Drosophila melanogaster Dmel\CG31370, IP10876p

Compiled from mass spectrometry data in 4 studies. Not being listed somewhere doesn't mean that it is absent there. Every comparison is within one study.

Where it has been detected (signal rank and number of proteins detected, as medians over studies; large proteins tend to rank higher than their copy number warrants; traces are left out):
• S2R+ cells; #1100 of 4200 (1 study)
• prepupa; #4000 of 6900 (1 study)

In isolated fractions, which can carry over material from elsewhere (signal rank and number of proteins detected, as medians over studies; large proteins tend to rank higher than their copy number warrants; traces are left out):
• S2 cells, lipid droplets; #1200 of 4100 (1 study)

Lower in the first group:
• P. entomophila infection (16 h) vs uninfected, in dissected guts of adult female Drosophila melanogaster: 1.9× (n=5)